**ABC1 family protein (TGGT1_246600) in Toxoplasma gondii**

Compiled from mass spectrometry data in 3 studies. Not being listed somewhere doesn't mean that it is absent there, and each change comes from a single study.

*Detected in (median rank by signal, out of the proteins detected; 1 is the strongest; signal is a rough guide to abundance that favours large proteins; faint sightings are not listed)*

* tachyzoites: rank 2600 of 4800 (2 studies, 2400 to 2800)

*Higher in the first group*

* Toxoplasma gondii GT1 tachyzoites purified from infected human foreskin fibroblast cultures; iron depletion (deferoxamine) vs control: 1.6× (n=3)
* Toxoplasma gondii tachyzoites (RH dKU80 background) complemented with TgPRO, grown in human fibroblasts and isolated; 1% oxygen vs 21% oxygen, in parasites with wild-type TgPRO: 1.3× (n=3)